**Q8SCM9 (PHIKZ283) in Pseudomonas phage phiKZ**

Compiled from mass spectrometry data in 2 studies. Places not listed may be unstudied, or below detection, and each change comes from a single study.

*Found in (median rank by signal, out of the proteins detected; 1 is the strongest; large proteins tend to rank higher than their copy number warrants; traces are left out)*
* cultured cells (Pseudomonas aeruginosa with Pseudomonas phage phiKZ) [no. 930 of 3000 (2 studies, 900 to 950)]

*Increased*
* Pseudomonas aeruginosa cells grown in culture; phiKZ infection (5 min) vs uninfected, without Juk: 11× (n=3)

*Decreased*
* Pseudomonas aeruginosa cells grown in culture; Juk-expressing vs Juk-lacking cells, both infected with phiKZ for 5 min: 5.5× (n=3)